== Gallus gallus phosphopantothenate--cysteine ligase isoform X1 (XP_003642584.5) ==

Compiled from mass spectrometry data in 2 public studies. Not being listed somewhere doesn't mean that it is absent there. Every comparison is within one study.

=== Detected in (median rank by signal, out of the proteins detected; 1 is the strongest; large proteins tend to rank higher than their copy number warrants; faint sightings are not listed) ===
* DF-1 cells | no. 500 of 2800 (1 study)
* DF-1 cells (Gallus gallus with Infectious bursal disease virus) | no. 570 of 2900 (1 study)
* egg tooth | no. 760 of 1400 (1 study)
* upper beak epithelium | no. 840 of 1500 (1 study)